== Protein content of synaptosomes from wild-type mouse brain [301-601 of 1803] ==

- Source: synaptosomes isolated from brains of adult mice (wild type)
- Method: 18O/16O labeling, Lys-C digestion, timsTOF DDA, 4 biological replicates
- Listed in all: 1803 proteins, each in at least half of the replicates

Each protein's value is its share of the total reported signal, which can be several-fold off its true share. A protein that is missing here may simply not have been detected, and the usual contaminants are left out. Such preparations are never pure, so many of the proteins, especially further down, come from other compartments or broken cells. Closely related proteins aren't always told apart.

gene,protein_id,share (%),detected_in,annotated_in
Ntm,Q99PJ0,0.052,4/4,cell membrane
Phb1,P67778,0.052,4/4,mitochondrion and nucleus
Hsp90b1,P08113,0.052,4/4,endoplasmic reticulum and sarcoplasmic reticulum lumen
Shank2,Q80Z38,0.051,4/4,apical cell membrane and cytoplasm
Anxa6,P14824,0.051,4/4,cytoplasm and melanosome
Canx,P35564,0.05,4/4,endoplasmic reticulum and mitochondrion
Gng3,P63216,0.05,4/4,cell membrane
Gja1,P23242,0.05,4/4,cell membrane and cell junction
Cadm2,Q8BLQ9,0.049,4/4,cell membrane and synapse
Arpc2,Q9CVB6,0.049,4/4,cytoplasm and cytoskeleton
Clta,O08585,0.049,4/4,cytoplasmic vesicle membrane and membrane
Tln2,Q71LX4,0.049,4/4,cytoplasm and cell junction
Nptn,P97300,0.049,4/4,cell membrane and postsynaptic density
Chchd3,Q9CRB9,0.049,4/4,mitochondrion and cytoplasm
Vapa,Q9WV55,0.049,4/4,endoplasmic reticulum and cell membrane
Pdhx,Q8BKZ9,0.048,4/4,mitochondrion
Aldh5a1,Q8BWF0,0.048,4/4,mitochondrion
Vapb,Q9QY76,0.048,4/4,endoplasmic reticulum
Eef1a2,P62631,0.048,4/4,endoplasmic reticulum
Actr1a,P61164,0.048,4/4,cytoplasm and cytoskeleton
Cd200,O54901,0.048,4/4,cell membrane
Cct4,P80315,0.047,4/4,cytoplasm and melanosome
Scamp5,Q9JKD3,0.047,4/4,cell membrane and Golgi
Slc2a3,P32037,0.047,4/4,cell membrane and perikaryon
Acsl6,Q91WC3,0.047,4/4,mitochondrion and peroxisome
Wdr1,O88342,0.047,4/4,cytoplasm and cytoskeleton
Ndufs3,Q9DCT2,0.046,4/4,mitochondrion
Plcb1,Q9Z1B3,0.046,4/4,nucleus and cytoplasm
Rap2b,P61226,0.045,4/4,recycling endosome membrane
L1cam,P11627,0.045,4/4,cell membrane and cell projection
Echs1,Q8BH95,0.045,4/4,mitochondrion
Mapk1,P63085,0.045,4/4,cytoplasm and cytoskeleton
Cox4i1,P19783,0.045,4/4,mitochondrion
Camkv,Q3UHL1,0.044,4/4,cell membrane and cytoplasmic vesicle membrane
Ppp1r9b,Q6R891,0.044,4/4,cytoplasm and cytoskeleton
Tppp,Q7TQD2,0.044,4/4,Golgi and cytoplasm
Add2,Q9QYB8,0.044,4/4,cytoplasm and cytoskeleton
Wdr7,Q920I9,0.044,4/4,
Map2k1,P31938,0.044,4/4,cytoplasm and cytoskeleton
Akap5,D3YVF0,0.044,4/4,postsynaptic recycling endosome membrane and cell projection
Ncald,Q91X97,0.044,4/4,
Prrt2,E9PUL5,0.043,4/4,cell membrane and presynaptic cell membrane
Npepps,Q11011,0.043,4/4,cytoplasm and cytosol
Oxr1,Q4KMM3,0.042,4/4,mitochondrion and nucleus
Gdi2,Q61598,0.042,4/4,cytoplasm and membrane
Gstp1/Gstp2,P19157,0.042,4/4,cytoplasm and mitochondrion
Cct5,P80316,0.042,4/4,cytoplasm and cytoskeleton
Mtch2,Q791V5,0.042,4/4,mitochondrion
Rhoa/Rhoc,Q9QUI0,0.042,4/4,cell membrane and cytoplasm
Ap3b2,Q9JME5,0.041,4/4,cytoplasmic vesicle and clathrin-coated vesicle membrane
Iqsec1,Q8R0S2,0.041,4/4,cytoplasm and nucleus
Gphn,Q8BUV3,0.041,4/4,postsynaptic cell membrane and cell membrane
Ap3d1,O54774,0.041,4/4,cytoplasm and Golgi
Auh,Q9JLZ3,0.041,4/4,mitochondrion
Pgm1,Q9D0F9,0.041,4/4,cytoplasm
Pfn1,P62962,0.04,4/4,cytoplasm and cytoskeleton
Acot13,Q9CQR4,0.04,4/4,cytoplasm and cytosol
Taldo1,Q93092,0.04,4/4,nucleus and cytoplasm
Septin9,Q80UG5,0.04,4/4,cytoplasm and cytoskeleton
Atp1b3,P97370,0.04,4/4,apical cell membrane and basolateral cell membrane
Iars2,Q8BIJ6,0.04,4/4,mitochondrion
Cap1,P40124,0.04,4/4,cell membrane
Grin2b,Q01097,0.04,4/4,cell membrane and postsynaptic cell membrane
Myh9,Q8VDD5,0.039,4/4,cytoplasm and cytoskeleton
Coro1a,O89053,0.039,4/4,cytoplasm and cytoskeleton
Hadha,Q8BMS1,0.039,4/4,mitochondrion
Tcp1,P11983,0.039,4/4,cytoplasm and cytosol
Ndufa7,Q9Z1P6,0.038,4/4,mitochondrion
Capzb,P47757,0.038,4/4,cytoplasm and cytoskeleton
Add3,Q9QYB5,0.038,4/4,cytoplasm and cytoskeleton
Sirt2,Q8VDQ8,0.038,4/4,nucleus and cytoplasm
Ndufab1,Q9CR21,0.037,4/4,mitochondrion
Syt2,P46097,0.037,4/4,cytoplasmic vesicle and secretory vesicle
Dpp10,Q6NXK7,0.037,4/4,cell membrane
Mapre3,Q6PER3,0.037,4/4,cytoplasm and cytoskeleton
Anxa5,P48036,0.036,4/4,
Ctbp1,O88712,0.036,4/4,cytoplasm and nucleus
Tpm3,P21107,0.036,4/4,cytoplasm and cytoskeleton
Ptprz1,B9EKR1,0.036,4/4,cell membrane and secreted
Adam22,Q9R1V6,0.036,4/4,cell membrane and cell projection
Acly,Q91V92,0.036,4/4,cytoplasm and cytosol
Sh3glb2,Q8R3V5,0.036,4/4,cytoplasm
Rab10,P61027,0.035,4/4,cytoplasmic vesicle membrane and Golgi
Shank3,Q4ACU6,0.035,4/4,cytoplasm and synapse
Calr,P14211,0.035,4/4,endoplasmic reticulum and cytoplasm
Ctnnb1,Q02248,0.035,4/4,cytoplasm and nucleus
Gad1,P48318,0.035,4/4,
Tnr,Q8BYI9,0.035,4/4,secreted and extracellular space
Bsg,P18572,0.035,4/4,cell membrane and photoreceptor inner segment
Slc17a6,Q8BLE7,0.035,4/4,cytoplasmic vesicle and secretory vesicle
Cox5a,P12787,0.035,3/4,mitochondrion
Map4,P27546,0.035,4/4,cytoplasm and cytoskeleton
Phb2,O35129,0.034,4/4,mitochondrion and cytoplasm
Kras,P32883,0.034,4/4,cell membrane and endomembrane system
Ap1b1,O35643,0.034,4/4,cytoplasmic vesicle and clathrin-coated vesicle membrane
Ndufb10,Q9DCS9,0.034,4/4,mitochondrion
Ddah1,Q9CWS0,0.034,4/4,
Park7,Q99LX0,0.034,4/4,cell membrane and cytoplasm
Lasp1,Q61792,0.034,4/4,cytoplasm and cell cortex
Rab11b/Rab11a,P46638,0.033,4/4,recycling endosome membrane and cytoplasmic vesicle
Gnb2,P62880,0.033,4/4,cytoplasm and perinuclear region
Lrrc7,Q80TE7,0.033,4/4,cytoplasm and postsynaptic density
Nrxn3,Q6P9K9,0.033,4/4,presynaptic cell membrane
Ndufa2,Q9CQ75,0.033,4/4,mitochondrion
Cct6a,P80317,0.033,4/4,cytoplasm
Kcnab2,P62482,0.033,4/4,cytoplasm and membrane
Pdxk,Q8K183,0.033,4/4,cytoplasm and cytosol
Ndufs4,Q9CXZ1,0.033,4/4,mitochondrion
Stx12,Q9ER00,0.033,4/4,endosome membrane and Golgi
Ndufb7,Q9CR61,0.033,4/4,mitochondrion
Epb41l2,O70318,0.033,4/4,cytoplasm and cytoskeleton
Mtcl3,Q6NZL0,0.032,4/4,membrane
Stxbp5l,Q5DQR4,0.032,4/4,cytoplasm and cell membrane
Lrpprc,Q6PB66,0.032,4/4,mitochondrion and nucleus
Atl1,Q8BH66,0.032,4/4,endoplasmic reticulum and Golgi
Plxna4,Q80UG2,0.032,4/4,cell membrane
Gpr158,Q8C419,0.032,4/4,cell membrane and postsynaptic cell membrane
Arhgdia,Q99PT1,0.032,4/4,cytoplasm
Sgip1,Q8VD37,0.032,4/4,membrane and clathrin-coated pit
Rab1b,Q9D1G1,0.032,4/4,cytoplasm and membrane
Rap1b,Q99JI6,0.031,4/4,cell membrane and cytoplasm
Ndufb8,Q9D6J5,0.031,4/4,mitochondrion
Usp5,P56399,0.031,4/4,cytoplasm and stress granule
Caskin1,Q6P9K8,0.031,4/4,cytoplasm
Prdx1,P35700,0.031,4/4,cytoplasm
Ap2s1,P62743,0.031,4/4,cell membrane and membrane
Dlg1,Q811D0,0.031,4/4,cell membrane and basolateral cell membrane
Gda,Q9R111,0.03,4/4,
Sptb,P15508,0.03,4/4,cytoplasm and cytoskeleton
Aldh2,P47738,0.03,4/4,mitochondrion
Dlg3,P70175,0.03,4/4,
Acot7,Q91V12,0.03,4/4,cytoplasm and cytosol
Dpysl3,Q62188,0.03,4/4,cytoplasm and cell projection
Add1,Q9QYC0,0.03,4/4,cytoplasm and cytoskeleton
Aldh1l1,Q8R0Y6,0.03,4/4,cytoplasm and cytosol
Gpd1l,Q3ULJ0,0.03,4/4,cytoplasm
Agk,Q9ESW4,0.03,4/4,mitochondrion
Prdx3,P20108,0.03,4/4,mitochondrion and cytoplasm
Myo18a,Q9JMH9,0.03,4/4,Golgi and cytoplasm
Actr3,Q99JY9,0.029,4/4,cytoplasm and cytoskeleton
Tmod2,Q9JKK7,0.029,4/4,cytoplasm and cytoskeleton
Arpc3,Q9JM76,0.029,4/4,cytoplasm and cytoskeleton
Rab35,Q6PHN9,0.029,4/4,cell membrane and membrane
Kif21a,Q9QXL2,0.029,4/4,cytoplasm and cytoskeleton
Unc13a,Q4KUS2,0.029,4/4,cytoplasm and cell membrane
Cltb,Q6IRU5,0.029,4/4,cytoplasmic vesicle membrane and membrane
Cit,P49025,0.028,4/4,cytoplasm
Maob,Q8BW75,0.028,4/4,mitochondrion
Nme1,P15532,0.028,4/4,cytoplasm and nucleus
Cct7,P80313,0.028,4/4,cytoplasm
Cct3,P80318,0.028,4/4,cytoplasm
Phgdh,Q61753,0.028,4/4,
Ogt,Q8CGY8,0.028,4/4,cytoplasm and nucleus
Rock2,P70336,0.028,4/4,cytoplasm and cell membrane
Kiaa0513,Q8R0A7,0.027,4/4,
Flot1,O08917,0.027,4/4,cell membrane and endosome
Prkar2a,P12367,0.027,4/4,cytoplasm and cell membrane
Crip2,Q9DCT8,0.027,4/4,
Sfxn1,Q99JR1,0.027,4/4,mitochondrion
Dstn,Q9R0P5,0.027,4/4,
Prdx2,Q61171,0.026,4/4,cytoplasm
Dpysl5,Q9EQF6,0.026,4/4,cytoplasm
Cct2,P80314,0.026,4/4,cytoplasm
Scn2b,Q56A07,0.026,4/4,cell membrane and cell projection
Shank1,D3YZU1,0.026,4/4,cytoplasm and synapse
Igsf8,Q8R366,0.026,4/4,cell membrane
Pgrmc1,O55022,0.026,4/4,microsome membrane and endoplasmic reticulum
Rims1,Q99NE5,0.026,4/4,cell membrane and synapse
Pc,Q05920,0.026,4/4,mitochondrion
Atp5pf,P97450,0.026,4/4,mitochondrion
Lgi1,Q9JIA1,0.026,4/4,secreted and synapse
Slc6a17,Q8BJI1,0.026,4/4,cytoplasmic vesicle and secretory vesicle
Mthfd1l,Q3V3R1,0.026,4/4,mitochondrion
Lin7c,O88952,0.025,4/4,cell membrane and basolateral cell membrane
Prkar2b,P31324,0.025,4/4,cytoplasm and cell membrane
Calb2,Q08331,0.025,4/4,synapse and cell projection
Vat1l,Q80TB8,0.025,4/4,
Ryr2,E9Q401,0.025,4/4,sarcoplasmic reticulum membrane
Atp6v1f,Q9D1K2,0.025,4/4,cytoplasmic vesicle and secretory vesicle
Capza2,P47754,0.025,4/4,
Nrcam,Q810U4,0.025,4/4,cell membrane and cell projection
Gdap1,O88741,0.025,4/4,mitochondrion and cytoplasm
Ncdn,Q9Z0E0,0.025,4/4,cytoplasm and cytosol
Ank1,Q02357,0.025,4/4,cytoplasm and cytoskeleton
Cap2,Q9CYT6,0.025,4/4,cell membrane
Gnb4,P29387,0.025,4/4,
Asah1,Q9WV54,0.025,4/4,lysosome and secreted
Cntnap2,Q9CPW0,0.025,4/4,membrane and cell projection
Prdx6,O08709,0.024,4/4,cytoplasm and lysosome
Fasn,P19096,0.024,4/4,cytoplasm and melanosome
Rab14,Q91V41,0.024,4/4,recycling endosome and early endosome membrane
Mtarc2,Q922Q1,0.024,4/4,mitochondrion and peroxisome
Phyhipl,Q8BGT8,0.024,4/4,
Prkce,P16054,0.024,4/4,cytoplasm and cytoskeleton
Rapgef4,Q9EQZ6,0.024,4/4,cytoplasm and membrane
Cbr1,P48758,0.024,4/4,cytoplasm
Cd81,P35762,0.024,4/4,cell membrane and basolateral cell membrane
Dbn1,Q9QXS6,0.024,4/4,cytoplasm and cell projection
Ca2,P00920,0.024,4/4,cytoplasm and cell membrane
Ppfia2,Q8BSS9,0.023,4/4,cytoplasm and cell surface
Nme2,Q01768,0.023,4/4,cytoplasm and cell projection
Ckap5,A2AGT5,0.023,4/4,cytoplasm and cytoskeleton
Dctn2,Q99KJ8,0.023,4/4,cytoplasm and cytoskeleton
Kif2a,P28740,0.023,4/4,cytoplasm and cytoskeleton
Cyb5b,Q9CQX2,0.023,4/4,mitochondrion
Ppfia3,P60469,0.023,4/4,cytoplasm and cytoplasmic vesicle
Pafah1b1,P63005,0.023,4/4,cytoplasm and cytoskeleton
Crym,O54983,0.023,4/4,cytoplasm
Dclk1,Q9JLM8,0.023,4/4,
Cask,O70589,0.023,4/4,nucleus and cytoplasm
Gnaz,O70443,0.023,4/4,membrane
Lonp1,Q8CGK3,0.023,4/4,mitochondrion
Olfm1,O88998,0.022,4/4,secreted and synapse
Clasp2,Q8BRT1,0.022,4/4,cytoplasm and cytoskeleton
Ppid,Q9CR16,0.022,4/4,cytoplasm and nucleus
Hmgb1,P63158,0.022,4/4,nucleus and cytoplasm
Arfgef2,A2A5R2,0.022,4/4,cytoplasm and membrane
Ndufb9,Q9CQJ8,0.022,4/4,mitochondrion
Arf2/Arf1/Arf3,Q8BSL7,0.022,4/4,Golgi
Cyb5r3,Q9DCN2,0.022,4/4,endoplasmic reticulum and mitochondrion
Lancl1,O89112,0.022,4/4,cytoplasm and cell membrane
Stmn1,P54227,0.022,4/4,cytoplasm and cytoskeleton
Prkca,P20444,0.022,4/4,cytoplasm and cell membrane
Slc2a1,P17809,0.022,4/4,cell membrane and photoreceptor inner segment
Ptprs,B0V2N1,0.022,4/4,cell membrane and cell projection
Ndufs5,Q99LY9,0.022,4/4,mitochondrion
Nipsnap1,O55125,0.021,4/4,mitochondrion
Hyou1,Q9JKR6,0.021,4/4,endoplasmic reticulum
Scn1a,A2APX8,0.021,4/4,cell membrane
Dnaja1,P63037,0.021,4/4,membrane and cytoplasm
Cacna2d2,Q6PHS9,0.021,4/4,membrane
Lin7a,Q8JZS0,0.021,4/4,cell membrane and basolateral cell membrane
Rab3b,Q9CZT8,0.021,4/4,cell membrane and Golgi
Slc25a11,Q9CR62,0.021,4/4,mitochondrion
Cplx2,P84086,0.021,4/4,cytoplasm and cytosol
Fkbp1a,P26883,0.021,4/4,cytoplasm and cytosol
Ndufa8,Q9DCJ5,0.021,4/4,mitochondrion
Ndufa12,Q7TMF3,0.021,4/4,mitochondrion
Afg3l2,Q8JZQ2,0.02,4/4,mitochondrion
Septin4,P28661,0.02,4/4,cytoplasm and cell projection
Pde2a,Q922S4,0.02,4/4,cytoplasm and mitochondrion
Pebp1,P70296,0.02,4/4,cytoplasm
Akap7,O55074,0.02,4/4,lateral cell membrane
Map1lc3a,Q91VR7,0.02,4/4,endomembrane system and cytoplasmic vesicle
Synpo,Q8CC35,0.02,4/4,cytoplasm and cytoskeleton
Pak1,O88643,0.02,4/4,cytoplasm and cell junction
Scrn1,Q9CZC8,0.02,4/4,cytoplasm
Pcca,Q91ZA3,0.019,4/4,mitochondrion
Nipsnap2,O55126,0.019,4/4,mitochondrion and cytoplasm
P4hb,P09103,0.019,4/4,endoplasmic reticulum and melanosome
Pdcd6ip,Q9WU78,0.019,4/4,cytoplasm and cytosol
Stxbp5,Q8K400,0.019,4/4,cytoplasm and cell membrane
Chchd6,Q91VN4,0.019,4/4,mitochondrion
Efr3b,Q6ZQ18,0.019,4/4,cell membrane and cytoplasm
Rgs7,O54829,0.019,4/4,cytoplasm and cytosol
Otub1,Q7TQI3,0.019,4/4,cytoplasm
Gna11,P21278,0.019,4/4,cell membrane and cytoplasm
Cadm1,Q8R5M8,0.019,4/4,cell membrane and synaptic cell membrane
Hpca,P84075,0.019,4/4,cytoplasm and cytosol
Psd3,Q2PFD7,0.019,4/4,cell membrane and cell projection
Hibadh,Q99L13,0.018,4/4,mitochondrion
Slc4a10,Q5DTL9,0.018,4/4,basolateral cell membrane and apical cell membrane
Cotl1,Q9CQI6,0.018,4/4,cytoplasm and cytoskeleton
Coro1c,Q9WUM4,0.018,4/4,cell membrane and cell projection
Cox5b,P19536,0.018,4/4,mitochondrion
Anks1b,Q8BIZ1,0.018,4/4,cytoplasm and nucleus
Pals2,Q9JLB0,0.018,4/4,membrane
Gdap1l1,Q8VE33,0.018,4/4,
Cpne6,Q9Z140,0.018,4/4,cytoplasm and cell membrane
Acot9,Q9R0X4,0.018,4/4,mitochondrion
Sccpdh,Q8R127,0.018,4/4,
Rhot1,Q8BG51,0.018,4/4,mitochondrion
Wasf1,Q8R5H6,0.018,4/4,cytoplasm and cytoskeleton
Ndufv2,Q9D6J6,0.018,4/4,mitochondrion
Clip2,Q9Z0H8,0.018,4/4,cytoplasm and cytoskeleton
Ndufa5,Q9CPP6,0.018,4/4,mitochondrion
Ppp3r1,Q63810,0.018,4/4,cytoplasm and cytosol
Hspa2,P17156,0.017,4/4,cytoplasm and cytoskeleton
Kif5b,Q61768,0.017,4/4,cytoplasm and cytoskeleton
Nrxn1,Q9CS84,0.017,4/4,presynaptic cell membrane
Actn4,P57780,0.017,4/4,nucleus and cytoplasm
Arl8b,Q9CQW2,0.017,4/4,late endosome membrane and lysosome
Pura,P42669,0.017,4/4,nucleus
Ndrg3,Q9QYF9,0.017,4/4,
Arpc1a,Q9R0Q6,0.017,4/4,cytoplasm and cytoskeleton
Hadhb,Q99JY0,0.017,4/4,mitochondrion and endoplasmic reticulum
Ca8,P28651,0.017,4/4,
Prnp,P04925,0.017,4/4,cell membrane and Golgi
Nptx1,Q62443,0.017,4/4,secreted and cytoplasmic vesicle
Acad9,Q8JZN5,0.017,4/4,mitochondrion
Maoa,Q64133,0.017,4/4,mitochondrion
Bpnt1,Q9Z0S1,0.017,4/4,
Negr1,Q80Z24,0.017,4/4,cell membrane
Mapre1,Q61166,0.017,4/4,cytoplasm and cytoskeleton
Vat1,Q62465,0.017,4/4,cytoplasm and mitochondrion
Hcn1,O88704,0.017,4/4,cell membrane
Etfb,Q9DCW4,0.017,4/4,mitochondrion
Etfdh,Q921G7,0.016,4/4,mitochondrion
Ehd3,Q9QXY6,0.016,4/4,recycling endosome membrane and cell membrane
Ass1,P16460,0.016,4/4,cytoplasm and cytosol
Pcmt1,P23506,0.016,4/4,cytoplasm and cytosol